Transmembrane protein 135 (Tmem135) in Rattus norvegicus

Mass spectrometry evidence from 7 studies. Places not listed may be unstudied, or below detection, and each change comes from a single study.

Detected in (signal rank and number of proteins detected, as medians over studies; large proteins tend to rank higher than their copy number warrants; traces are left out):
NR8383 cells: no. 1600 of 6000 (1 study)
liver: no. 1900 of 5900 (2 studies, 1300 to 2500)
prostate: no. 2400 of 3900 (1 study)
kidney: no. 3900 of 7600 (2 studies, 3800 to 4000)
kidney tubules: no. 3500 of 5900 (1 study)
glomerulus: no. 4200 of 6200 (1 study)

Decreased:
neonatal rat ventricular myocytes in culture; Tbx18 transduction vs GFP transduction: 1.4-fold (n=5)